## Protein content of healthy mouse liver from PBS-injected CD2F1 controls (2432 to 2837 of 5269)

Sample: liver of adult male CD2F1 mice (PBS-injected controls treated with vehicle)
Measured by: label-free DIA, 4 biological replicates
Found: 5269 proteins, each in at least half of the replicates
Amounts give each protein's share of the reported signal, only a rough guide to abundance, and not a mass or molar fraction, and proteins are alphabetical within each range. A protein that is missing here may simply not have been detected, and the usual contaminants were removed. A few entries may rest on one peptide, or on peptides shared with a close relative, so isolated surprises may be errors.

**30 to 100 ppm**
ATP-binding cassette sub-family F member 2 (Abcf2) [Q99LE6]
Protein ABHD1 (Abhd1) [Q9QZC8]
Phosphatidylserine lipase ABHD16A (Abhd16a) [Q9Z1Q2]
Tartrate-resistant acid phosphatase type 5 (Acp5) [Q05117]
ADP-ribosylhydrolase ARH3 (Adprs) [Q8CG72]
1,5-anhydro-D-fructose reductase (Akr1e2) [Q9DCT1]
Fructose-bisphosphate aldolase C (Aldoc) [P05063]
N-acetylglucosamine-6-phosphate deacetylase (Amdhd2) [Q8JZV7]
E3 ubiquitin-protein ligase AMFR (Amfr) [Q9R049]
AMP deaminase 2 (Ampd2) [Q9DBT5]
Ankyrin-3 (Ank3) [G5E8K5]
Annexin A3 (Anxa3) [O35639]
AP-3 complex subunit delta-1 (Ap3d1) [O54774]
Aquaporin-9 (Aqp9) [Q9JJJ3]
Rho guanine nucleotide exchange factor 1 (Arhgef1) [Q61210]
Rho guanine nucleotide exchange factor 12 (Arhgef12) [Q8R4H2]
Actin-related protein 2/3 complex subunit 1B (Arpc1b) [Q9WV32]
Tether containing UBX domain for GLUT4 (Aspscr1) [Q8VBT9]
Ataxin-2-like protein (Atxn2l) [Q7TQH0]
Lipid droplet-regulating VLDL assembly factor AUP1 (Aup1) [P70295]
Beta-1,4-galactosyltransferase 1 (B4galt1) [P15535]
BRISC and BRCA1-A complex member 1 (Babam1) [Q3UI43]
Large proline-rich protein BAG6 (Bag6) [Q9Z1R2]
Bcl-2 homologous antagonist/killer (Bak1) [O08734]
Apoptosis regulator BAX (Bax) [Q07813]
BRCA2 and CDKN1A-interacting protein (Bccip) [Q9CWI3]
Bcl-2-associated transcription factor 1 (Bclaf1) [Q8K019]
Mitochondrial chaperone BCS1 (Bcs1l) [Q9CZP5]
Bifunctional apoptosis regulator (Bfar) [Q8R079]
UPF0696 protein C11orf68 homolog (Bles03) [Q8VD62]
BMP-2-inducible protein kinase (Bmp2k) [Q91Z96]
BolA-like protein 2 (Bola2) [Q8BGS2]
Biotinidase (Btd) [Q8CIF4]
C2 domain-containing protein 2 (C2cd2) [E9Q3C1]
C4b-binding protein (C4bpa) [P08607]
Complement component C9 (C9) [P06683]
Cell division cycle and apoptosis regulator protein 1 (Ccar1) [Q8CH18]
Coiled-coil domain-containing protein 22 (Ccdc22) [Q9JIG7]
CDP-diacylglycerol--inositol 3-phosphatidyltransferase (Cdipt) [Q8VDP6]
Phosphatidate cytidylyltransferase 2 (Cds2) [Q99L43]
Coiled-coil-helix-coiled-coil-helix domain-containing protein 2 (Chchd2) [Q9D1L0]
Mitochondrial intermembrane space import and assembly protein 40 (Chchd4) [Q8VEA4]
Coiled-coil-helix-coiled-coil-helix domain-containing protein 5 (Chchd5) [Q9CQP3]
Charged multivesicular body protein 2a (Chmp2a) [Q9DB34]
Charged multivesicular body protein 5 (Chmp5) [Q9D7S9]
Cytosolic iron-sulfur assembly component 3 (Ciao3) [Q7TMW6]
Protein cornichon homolog 4 (Cnih4) [Q9CX13]
CCR4-NOT transcription complex subunit 1 (Cnot1) [Q6ZQ08]
COMM domain-containing protein 3 (Commd3) [Q63829]
COP9 signalosome complex subunit 6 (Cops6) [O88545]
COP9 signalosome complex subunit 7a (Cops7a) [Q9CZ04]
Cytochrome c oxidase assembly protein COX14 (Cox14) [Q8BH51]
Complement component receptor 1-like protein (Cr1l) [Q64735]
Ketimine reductase mu-crystallin (Crym) [O54983]
Cysteine and glycine-rich protein 3 (Csrp3) [P50462]
Cleavage stimulation factor subunit 2 (Cstf2) [Q8BIQ5]
Cullin-4A (Cul4a) [Q3TCH7]
NADPH oxidase 2 (Cybb) [Q61093]
Cytoplasmic FMR1-interacting protein 1 (Cyfip1) [Q7TMB8]
Cytochrome P450 2B10 (Cyp2b10) [P12791]
Cytochrome P450 2C37 (Cyp2c37) [P56654]
CXXC motif containing zinc binding protein (Czib) [Q8BHG2]
DENN domain-containing protein 4C (Dennd4c) [A6H8H2]
Diacylglycerol O-acyltransferase 1 (Dgat1) [Q9Z2A7]
Dehydrogenase/reductase SDR family member 7 (Dhrs7) [Q9CXR1]
ATP-dependent DNA/RNA helicase DHX36 (Dhx36) [Q8VHK9]
DnaJ homolog subfamily B member 4 (Dnajb4) [Q9D832]
DnaJ homolog subfamily C member 1 (Dnajc1) [Q61712]
DnaJ homolog subfamily C member 10 (Dnajc10) [Q9DC23]
Mitochondrial import inner membrane translocase subunit TIM14 (Dnajc19) [Q9CQV7]
Developmentally-regulated GTP-binding protein 2 (Drg2) [Q9QXB9]
Dystonin (Dst) [Q91ZU6]
Endothelial differentiation-related factor 1 (Edf1) [Q9JMG1]
Translation initiation factor eIF2B subunit delta (Eif2b4) [Q61749]
Eukaryotic translation initiation factor 4E-binding protein 1 (Eif4ebp1) [Q60876]
Engulfment and cell motility protein 2 (Elmo2) [Q8BHL5]
Cytosolic endo-beta-N-acetylglucosaminidase (Engase) [Q8BX80]
Epsin-1 (Epn1) [Q80VP1]
Ergosterol biosynthetic protein 28 homolog (Erg28) [Q9ERY9]
Endoplasmic reticulum-Golgi intermediate compartment protein 1 (Ergic1) [Q9DC16]
Endoplasmic reticulum lectin 1 (Erlec1) [Q8VEH8]
Endoplasmic reticulum metallopeptidase 1 (Ermp1) [Q3UVK0]
ERO1-like protein beta (Ero1b) [Q8R2E9]
Epithelial splicing regulatory protein 2 (Esrp2) [Q8K0G8]
Extended synaptotagmin-2 (Esyt2) [Q3TZZ7]
Exocyst complex component 2 (Exoc2) [Q9D4H1]
FAS-associated factor 1 (Faf1) [P54731]
FERM, ARHGEF and pleckstrin domain-containing protein 2 (Farp2) [Q91VS8]
Acyl-coenzyme A diphosphatase FITM2 (Fitm2) [P59266]
RNA-binding protein FXR2 (Fxr2) [Q9WVR4]
Gamma-aminobutyric acid receptor-associated protein-like 1 (Gabarapl1) [Q8R3R8]
FAD-linked sulfhydryl oxidase ALR (Gfer) [P56213]
Ribosome-releasing factor 2, mitochondrial (Gfm2) [Q8R2Q4]
GTPase IMAP family member 4 (Gimap4) [Q99JY3]
Glia maturation factor beta (Gmfb) [Q9CQI3]
Guanine nucleotide-binding protein subunit alpha-13 (Gna13) [P27601]
Guanine nucleotide-binding protein G(I)/G(S)/G(O) subunit gamma-5 (Gng5) [Q80SZ7]
Glutathione S-transferase Mu 3 (Gstm3) [P19639]
Hemoglobin subunit beta-H0 (Hbb-bh0/Hbb-bh1) [P04443]
3'-5' exoribonuclease HELZ2 (Helz2) [E9QAM5]
Beta-hexosaminidase subunit alpha (Hexa) [P29416]
High mobility group protein B3 (Hmgb3) [O54879]
Hepatocyte nuclear factor 4-alpha (Hnf4a) [P49698]
Heterogeneous nuclear ribonucleoprotein H (Hnrnph1) [O35737]
Haptoglobin (Hp) [Q61646]
Serine protease hepsin (Hpn) [O35453]
HCLS1-binding protein 3 (Hs1bp3) [Q3TC93]
Heat shock factor-binding protein 1 (Hsbp1) [Q9CQZ1]
Heat shock 70 kDa protein 1B (Hspa1b) [P17879]
Inositol polyphosphate 1-phosphatase (Inpp1) [P49442]
Importin-9 (Ipo9) [Q91YE6]
Inositol-3-phosphate synthase 1 (Isyna1) [Q9JHU9]
Integrin alpha-V (Itgav) [P43406]
Integral membrane protein 2B (Itm2b) [O89051]
Alpha-ketoglutarate dehydrogenase component 4 (Kgd4) [Q9CQX8]
Importin subunit alpha-4 (Kpna3) [O35344]
EKC/KEOPS complex subunit Lage3 (Lage3) [Q9CR70]
Ragulator complex protein LAMTOR2 (Lamtor2) [Q9JHS3]
Probable leucine--tRNA ligase, mitochondrial (Lars2) [Q8VDC0]
Lipopolysaccharide-binding protein (Lbp) [Q61805]
Phosphatidylcholine-sterol acyltransferase (Lcat) [P16301]
Galectin-8 (Lgals8) [Q9JL15]
Phospholysine phosphohistidine inorganic pyrophosphate phosphatase (Lhpp) [Q9D7I5]
Protein lin-7 homolog A (Lin7a) [Q8JZS0]
Protein LSM12 (Lsm12) [Q9D0R8]
LYR motif-containing protein 4 (Lyrm4) [Q8K215]
Dolichyl-diphosphooligosaccharide--protein glycosyltransferase subunit MAGT1 (Magt1) [Q9CQY5]
Alpha-mannosidase 2C1 (Man2c1) [Q91W89]
Dual specificity mitogen-activated protein kinase kinase 1 (Map2k1) [P31938]
Dual specificity mitogen-activated protein kinase kinase 2 (Map2k2) [Q63932]
Dual specificity mitogen-activated protein kinase kinase 3 (Map2k3) [O09110]
Methionine aminopeptidase 1 (Metap1) [Q8BP48]
Mitofusin-1 (Mfn1) [Q811U4]
Major intrinsically disordered NOTCH2-binding receptor 1-like homolog (Minar2) [Q8C4X7]
Corrinoid adenosyltransferase MMAB (Mmab) [Q9D273]
MOB kinase activator 2 (Mob2) [Q8VI63]
Multiple PDZ domain protein (Mpdz) [Q8VBX6]
Mannose-6-phosphate isomerase (Mpi) [Q924M7]
Large ribosomal subunit protein uL11m (Mrpl11) [Q9CQF0]
Large ribosomal subunit protein uL18m (Mrpl18) [Q9CQL5]
Large ribosomal subunit protein uL24m (Mrpl24) [Q9CQ06]
Large ribosomal subunit protein bL28m (Mrpl28) [Q9D1B9]
Large ribosomal subunit protein uL3m (Mrpl3) [Q99N95]
Large ribosomal subunit protein mL38 (Mrpl38) [Q8K2M0]
Large ribosomal subunit protein mL46 (Mrpl46) [Q9EQI8]
Large ribosomal subunit protein uL29m (Mrpl47) [Q8K2Y7]
Large ribosomal subunit protein mL53 (Mrpl53) [Q9D1H8]
Small ribosomal subunit protein uS2m (Mrps2) [Q924T2]
Small ribosomal subunit protein mS33 (Mrps33) [Q9D2R8]
Cytochrome c oxidase subunit 3 (mt-Co3) [P00416]
NADH-ubiquinone oxidoreductase chain 2 (mt-Nd2) [P03893]
Mitochondrial fission regulator 1-like (Mtfr1l) [Q9CWE0]
5-formyltetrahydrofolate cyclo-ligase (Mthfs) [Q9D110]
Translation initiation factor IF-2, mitochondrial (Mtif2) [Q91YJ5]
Mevalonate kinase (Mvk) [Q9R008]
N-acetyl-D-glucosamine kinase (Nagk) [Q9QZ08]
Asparaginyl-tRNA synthetase (Nars2) [Q8BGV0]
Nicastrin (Ncstn) [P57716]
Adaptin ear-binding coat-associated protein 2 (Necap2) [Q9D1J1]
Negative elongation factor B (Nelfb) [Q8C4Y3]
NF-kappa-B inhibitor zeta (Nfkbiz) [Q9EST8]
NmrA-like family domain-containing protein 1 (Nmral1) [Q8K2T1]
Nucleolar protein 16 (Nop16) [Q9CPT5]
Mitochondrial coenzyme A diphosphatase NUDT8 (Nudt8) [Q9CR24]
Nuclear RNA export factor 1 (Nxf1) [Q99JX7]
Oxysterol-binding protein-related protein 1 (Osbpl1a) [Q91XL9]
Mitochondrial inner membrane protein OXA1L (Oxa1l) [Q8BGA9]
MLV-related proviral Env polyprotein (P10404)
Platelet-activating factor acetylhydrolase 2, cytoplasmic (Pafah2) [Q8VDG7]
Alpha-parvin (Parva) [Q9EPC1]
Protein-L-isoaspartate O-methyltransferase domain-containing protein 1 (Pcmtd1) [P59913]
Peroxisomal biogenesis factor 19 (Pex19) [Q8VCI5]
Phosphatidylinositol 4-kinase type 2-beta (Pi4k2b) [Q8CBQ5]
Phosphoinositide 3-kinase adapter protein 1 (Pik3ap1) [Q9EQ32]
Phosphatidylinositol transfer protein alpha isoform (Pitpna) [P53810]
85/88 kDa calcium-independent phospholipase A2 (Pla2g6) [P97819]
1-phosphatidylinositol 4,5-bisphosphate phosphodiesterase gamma-1 (Plcg1) [Q62077]
1-phosphatidylinositol 4,5-bisphosphate phosphodiesterase eta-1 (Plch1) [Q4KWH5]
Perilipin-3 (Plin3) [Q9DBG5]
Polyribonucleotide nucleotidyltransferase 1, mitochondrial (Pnpt1) [Q8K1R3]
Protein phosphatase 1A (Ppm1a) [P49443]
Protein phosphatase 1G (Ppm1g) [Q61074]
Protein phosphatase Mn(2+)-dependent 1K (Ppm1k) [Q8BXN7]
5'-AMP-activated protein kinase subunit gamma-1 (Prkag1) [O54950]
cAMP-dependent protein kinase type I-alpha regulatory subunit (Prkar1a) [Q9DBC7]
Phosphoribosyl pyrophosphate synthase-associated protein 2 (Prpsap2) [Q8R574]
Proteasome inhibitor PI31 subunit (Psmf1) [Q8BHL8]
Focal adhesion kinase 1 (Ptk2) [P34152]
Periodic tryptophan protein 2 homolog (Pwp2) [Q8BU03]
PX domain-containing protein 1 (Pxdc1) [Q8JZU6]
UPF0235 protein C15orf40 homolog (Q9CRC3)
KH domain-containing RNA-binding protein QKI (Qki) [Q9QYS9]
Rab GTPase-activating protein 1-like (Rabgap1l) [A6H6A9]
UV excision repair protein RAD23 homolog A (Rad23a) [P54726]
Histone-binding protein RBBP7 (Rbbp7) [Q60973]
RNA-binding protein 25 (Rbm25) [B2RY56]
RNA-binding protein with multiple splicing 2 (Rbpms2) [Q8VC52]
Regulator of chromosome condensation (Rcc1) [Q8VE37]
Retinol dehydrogenase 14 (Rdh14) [Q9ERI6]
Receptor expression-enhancing protein 3 (Reep3) [Q99KK1]
Rho-related GTP-binding protein RhoG (Rhog) [P84096]
Ras-related protein R-Ras (Rras) [P10833]
RuvB-like 1 (Ruvbl1) [P60122]
SUMO-activating enzyme subunit 1 (Sae1) [Q9R1T2]
Spliceosome associated factor 3, U4/U6 recycling protein (Sart3) [Q9JLI8]
Epimerase family protein SDR39U1 (Sdr39u1) [Q5M8N4]
Nucleoporin SEH1 (Seh1l) [Q8R2U0]
Selenoprotein F (Selenof) [Q9ERR7]
Thioredoxin reductase-like selenoprotein T (Selenot) [P62342]
Serpin B6 (Serpinb6) [Q60854]
Actin-histidine N-methyltransferase (Setd3) [Q91WC0]
Splicing factor 3A subunit 3 (Sf3a3) [Q9D554]
NAD-dependent protein deacetylase sirtuin-2 (Sirt2) [Q8VDQ8]
NAD-dependent protein deacylase sirtuin-5, mitochondrial (Sirt5) [Q8K2C6]
Solute carrier family 12 member 7 (Slc12a7) [Q9WVL3]
Mitochondrial adenyl nucleotide antiporter SLC25A24 (Slc25a24) [Q8BMD8]
Mitochondrial adenyl nucleotide antiporter SLC25A25 (Slc25a25) [A2ASZ8]
Acetyl-coenzyme A transporter 1 (Slc33a1) [Q99J27]
Large neutral amino acids transporter small subunit 3 (Slc43a1) [Q8BSM7]
Sodium- and chloride-dependent GABA transporter 2 (Slc6a13) [P31649]
Solute carrier organic anion transporter family member 1A4 (Slco1a4) [Q9EP96]
Solute carrier organic anion transporter family member 2B1 (Slco2b1) [Q8BXB6]
SRA stem-loop-interacting RNA-binding protein, mitochondrial (Slirp) [Q9D8T7]
SAFB-like transcription modulator (Sltm) [Q8CH25]
SWI/SNF-related matrix-associated actin-dependent regulator of chromatin subfamily A member 4 (Smarca4) [Q3TKT4]
WD40 repeat-containing protein SMU1 (Smu1) [Q3UKJ7]
Sorting nexin-4 (Snx4) [Q91YJ2]
Cytospin-A (Specc1l) [Q2KN98]
Serine/arginine-rich splicing factor 6 (Srsf6) [Q3TWW8]
Signal transducing adapter molecule 1 (Stam) [P70297]
StAR-related lipid transfer protein 9 (Stard9) [Q80TF6]
Signal transducer and activator of transcription 1 (Stat1) [P42225]
Signal transducer and activator of transcription 2 (Stat2) [Q9WVL2]
Signal transducer and activator of transcription 3 (Stat3) [P42227]
Double-stranded RNA-binding protein Staufen homolog 1 (Stau1) [Q9Z108]
Syntaxin-18 (Stx18) [Q8VDS8]
Syntaxin-5 (Stx5) [Q8K1E0]
Syntaxin-binding protein 3 (Stxbp3) [Q60770]
Protein SGT1 homolog (Sugt1) [Q9CX34]
Transcription elongation factor SPT6 (Supt6h) [Q62383]
ATP-dependent RNA helicase SUPV3L1, mitochondrial (Supv3l1) [Q80YD1]
Threonine--tRNA ligase, mitochondrial (Tars2) [Q3UQ84]
Tubulin-folding cofactor B (Tbcb) [Q9D1E6]
THO complex subunit 2 (Thoc2) [B1AZI6]
Thimet oligopeptidase (Thop1) [Q8C1A5]
Mitochondrial import inner membrane translocase subunit Tim22 (Timm22) [Q9CQ85]
Mitochondrial import inner membrane translocase subunit Tim23 (Timm23) [Q9WTQ8]
Tubulointerstitial nephritis antigen-like (Tinagl1) [Q99JR5]
Tight junction protein 2 (Tjp2) [Q9Z0U1]
Transmembrane emp24 domain-containing protein 4 (Tmed4) [Q8R1V4]
Transmembrane protein 115 (Tmem115) [Q9WUH1]
Complex I assembly factor TMEM126B, mitochondrial (Tmem126b) [Q9D1R1]
Trimeric intracellular cation channel type B (Tmem38b) [Q9DAV9]
Tropomodulin-3 (Tmod3) [Q9JHJ0]
Lamina-associated polypeptide 2, isoforms beta/delta/epsilon/gamma (Tmpo) [Q61029]
TraB domain-containing protein (Trabd) [Q99JY4]
E3 ubiquitin/ISG15 ligase TRIM25 (Trim25) [Q61510]
Multifunctional methyltransferase subunit TRM112-like protein (Trmt112) [Q9DCG9]
Zinc finger transcription factor Trps1 (Trps1) [Q925H1]
Translocator protein (Tspo) [P50637]
Thiosulfate sulfurtransferase/rhodanese-like domain-containing protein 3 (Tstd3) [Q9D0B5]
Alpha-taxilin (Txlna) [Q6PAM1]
Ubiquitin-like modifier-activating enzyme 5 (Uba5) [Q8VE47]
Ubiquitin-conjugating enzyme E2 D2 (Ube2d2) [P62838]
Ubiquitin-conjugating enzyme E2 G2 (Ube2g2) [P60605]
Ubiquitin conjugation factor E4 A (Ube4a) [E9Q735]
Ubiquitin-like domain-containing CTD phosphatase 1 (Ublcp1) [Q8BGR9]
Ubiquitin carboxyl-terminal hydrolase 24 (Usp24) [B1AY13]
Ubiquitin carboxyl-terminal hydrolase 47 (Usp47) [Q8BY87]
Vacuolar protein sorting-associated protein 11 homolog (Vps11) [Q91W86]
Vacuolar protein sorting-associated protein 16 homolog (Vps16) [Q920Q4]
Vacuolar protein-sorting-associated protein 25 (Vps25) [Q9CQ80]
Vacuolar protein sorting-associated protein 26B (Vps26b) [Q8C0E2]
Vacuolar protein sorting-associated protein 4A (Vps4a) [Q8VEJ9]
Actin-binding protein WASF2 (Wasf2) [Q8BH43]
WD repeat-containing protein 82 (Wdr82) [Q8BFQ4]
Protein archease (Zbtb8os) [Q505B7]
Zinc finger CCCH-type antiviral protein 1 (Zc3hav1) [Q3UPF5]
Centromere/kinetochore protein zw10 homolog (Zw10) [O54692]

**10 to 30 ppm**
Phospholipase ABHD3 (Abhd3) [Q91ZH7]
1-acylglycerol-3-phosphate O-acyltransferase ABHD5 (Abhd5) [Q9DBL9]
BRISC complex subunit Abraxas 2 (Abraxas2) [Q3TCJ1]
Golgi resident protein GCP60 (Acbd3) [Q8BMP6]
Acyl-coenzyme A thioesterase 8 (Acot8) [P58137]
Peroxisomal acyl-coenzyme A oxidase 3 (Acox3) [Q9EPL9]
Alpha-centractin (Actr1a) [P61164]
Adenylate cyclase type 10 (Adcy10) [Q8C0T9]
Anterior gradient protein 3 (Agr3) [Q8R3W7]
Activator of 90 kDa heat shock protein ATPase homolog 2 (Ahsa2) [Q8N9S3]
Alsin (Als2) [Q920R0]
AP-4 complex subunit epsilon-1 (Ap4e1) [Q80V94]
ADP-ribosylation factor 1 (Arf1) [P84078]
Ataxin-2 (Atxn2) [O70305]
Cholinesterase (Bche) [Q03311]
Calcium-binding protein 39 (Cab39) [Q06138]
Multifunctional protein CAD (Cad) [B2RQC6]
Calpain-1 catalytic subunit (Capn1) [O35350]
Peripheral plasma membrane protein CASK (Cask) [O70589]
Caspase-7 (Casp7) [P97864]
Caspase-8 (Casp8) [O89110]
Complement factor H (Cfh) [P06909]
Chitinase domain-containing protein 1 (Chid1) [Q922Q9]
Charged multivesicular body protein 4b (Chmp4b) [Q9D8B3]
Cullin-3 (Cul3) [Q9JLV5]
CWF19-like protein 2 (Cwf19l2) [Q8BG79]
DDB1- and CUL4-associated factor 8 (Dcaf8) [Q8N7N5]
Dephospho-CoA kinase domain-containing protein (Dcakd) [Q8BHC4]
ATP-dependent RNA helicase DDX3Y (Ddx3y) [Q62095]
ATP-dependent RNA helicase DDX42 (Ddx42) [Q810A7]
Dynein axonemal assembly factor 5 (Dnaaf5) [B9EJR8]
Protein Dr1 (Dr1) [Q91WV0]
Eukaryotic translation initiation factor 1A, X-chromosomal (Eif1ax) [Q8BMJ3]
Translation initiation factor eIF2B subunit epsilon (Eif2b5) [Q8CHW4]
Echinoderm microtubule-associated protein-like 2 (Eml2) [Q7TNG5]
ELKS/Rab6-interacting/CAST family member 1 (Erc1) [Q99MI1]
ERO1-like protein alpha (Ero1a) [Q8R180]
Extended synaptotagmin-1 (Esyt1) [Q3U7R1]
F-box only protein 3 (Fbxo3) [Q9DC63]
F-box only protein 6 (Fbxo6) [Q9QZN4]
Protein FMC1 homolog (Fmc1) [Q9CR13]
Glucose-6-phosphate 1-dehydrogenase X (G6pdx) [Q00612]
N-acetylgalactosamine kinase (Galk2) [Q68FH4]
Ganglioside-induced differentiation-associated protein 2 (Gdap2) [Q9DBL2]
Glutamine--fructose-6-phosphate aminotransferase [isomerizing] 1 (Gfpt1) [P47856]
Gap junction beta-1 protein (Gjb1) [P28230]
Golgi phosphoprotein 3 (Golph3) [Q9CRA5]
Growth factor receptor-bound protein 2 (Grb2) [Q60631]
Protein deacetylase HDAC6 (Hdac6) [Q9Z2V5]
Beta-hexosaminidase subunit beta (Hexb) [P20060]
Biotin--protein ligase (Hlcs) [Q920N2]
3 beta-hydroxysteroid dehydrogenase/Delta 5-->4-isomerase type 2 (Hsd3b2) [P26149]
Hyccin (Hycc1) [Q6P9N1]
Intercellular adhesion molecule 1 (Icam1) [P13597]
ER lumen protein-retaining receptor 1 (Kdelr1) [Q99JH8]
Kinesin light chain 4 (Klc4) [Q9DBS5]
Importin subunit alpha-3 (Kpna4) [O35343]
Leukemia inhibitory factor receptor (Lifr) [P42703]
Acyl-CoA:lysophosphatidylglycerol acyltransferase 1 (Lpgat1) [Q91YX5]
Leucine-rich repeat-containing protein 47 (Lrrc47) [Q505F5]
E3 ubiquitin-protein ligase MARCHF5 (Marchf5) [Q3KNM2]
MARCKS-related protein (Marcksl1) [P28667]
Alpha-1,6-mannosyl-glycoprotein 2-beta-N-acetylglucosaminyltransferase (Mgat2) [Q921V5]
MIF4G domain-containing protein (Mif4gd) [Q3UBZ5]
Major intrinsically disordered Notch2-binding receptor 1 (Minar1) [Q8K3V7]
Ubiquitin carboxyl-terminal hydrolase MINDY-1 (Mindy1) [Q76LS9]
Mitochondrial inner membrane protein Mpv17 (Mpv17) [P19258]
Large ribosomal subunit protein uL4m (Mrpl4) [Q9DCU6]
Large ribosomal subunit protein mL42 (Mrpl42) [Q9CPV3]
Small ribosomal subunit protein uS11m (Mrps11) [Q9DCA2]
Small ribosomal subunit protein uS15m (Mrps15) [Q9DC71]
Small ribosomal subunit protein bS21m (Mrps21) [P58059]
Mitochondrial carrier homolog 1 (Mtch1) [Q791T5]
Myosin regulatory light polypeptide 9 (Myl9) [Q9CQ19]
Napsin-A (Napsa) [O09043]
NADH dehydrogenase [ubiquinone] 1 alpha subcomplex assembly factor 4 (Ndufaf4) [Q9D1H6]
Serine/threonine-protein kinase Nek7 (Nek7) [Q9ES74]
Protein NipSnap homolog 2 (Nipsnap2) [O55126]
U8 snoRNA-decapping enzyme (Nudt16) [Q6P3D0]
Nucleoporin NUP35 (Nup35) [Q8R4R6]
Nuclear pore complex protein Nup93 (Nup93) [Q8BJ71]
Alpha-1-acid glycoprotein 2 (Orm2) [P07361]
Oxidation resistance protein 1 (Oxr1) [Q4KMM3]
Ig gamma-3 chain C region (P03987)
Mitochondrial import inner membrane translocase subunit TIM16 (Pam16) [Q9CQV1]
Protein-L-isoaspartate(D-aspartate) O-methyltransferase (Pcmt1) [P23506]
Peroxisomal ATPase PEX1 (Pex1) [Q5BL07]
Prefoldin subunit 1 (Pfdn1) [Q9CWM4]
Phosphatidylinositol 5-phosphate 4-kinase type-2 gamma (Pip4k2c) [Q91XU3]
Phosphopantothenoylcysteine decarboxylase (Ppcdc) [Q8BZB2]
Ribose-phosphate pyrophosphokinase 2 (Prps2) [Q9CS42]
Glycogen phosphorylase, brain form (Pygb) [Q8CI94]
Protein preY, mitochondrial (Pyurf) [Q9D1C3]
Probable arginine--tRNA ligase, mitochondrial (Rars2) [Q3U186]
Ribokinase (Rbks) [Q8R1Q9]
Rhomboid-related protein 4 (Rhbdd1) [Q8BHC7]
Secretory carrier-associated membrane protein 1 (Scamp1) [Q8K021]
N-terminal kinase-like protein (Scyl1) [Q9EQC5]
Septin-11 (Septin11) [Q8C1B7]
Serpin H1 (Serpinh1) [P19324]
Splicing factor 3A subunit 2 (Sf3a2) [Q62203]
Metal cation symporter ZIP14 (Slc39a14) [Q75N73]
Small integral membrane protein 1 (Smim1) [P0C8K7]
SNW domain-containing protein 1 (Snw1) [Q9CSN1]
Serine/arginine-rich splicing factor 4 (Srsf4) [Q8VE97]
Serine/threonine-protein kinase 24 (Stk24) [Q99KH8]
Syntaxin-7 (Stx7) [O70439]
Sulfotransferase 1C2 (Sult1c2) [Q9D939]
Symplekin (Sympk) [Q80X82]
Tapasin-related protein (Tapbpl) [Q8VD31]
Transcription elongation factor A protein 1 (Tcea1) [P10711]
Transmembrane 9 superfamily member 1 (Tm9sf1) [Q9DBU0]
Transmembrane protein 150A (Tmem150a) [Q91WN2]
Transmembrane protein 160 (Tmem160) [Q9D938]
Transmembrane protein 69 (Tmem69) [Q3KQJ0]
Transmembrane protein 70, mitochondrial (Tmem70) [Q921N7]
EKC/KEOPS complex subunit Tprkb (Tprkb) [Q8QZZ7]
Trafficking protein particle complex subunit 1 (Trappc1) [Q5NCF2]
Ubiquitin-like modifier-activating enzyme 6 (Uba6) [Q8C7R4]
Ubiquilin-2 (Ubqln2) [Q9QZM0]
Uridine phosphorylase 2 (Upp2) [Q8CGR7]
Deubiquitinating protein VCPIP1 (Vcpip1) [Q8CDG3]
Vacuolar ATPase assembly integral membrane protein Vma21 (Vma21) [Q78T54]
Vacuole membrane protein 1 (Vmp1) [Q99KU0]
Vacuolar protein sorting-associated protein 4B (Vps4b) [P46467]
WW domain-binding protein 2 (Wbp2) [P97765]
Y-box-binding protein 3 (Ybx3) [Q9JKB3]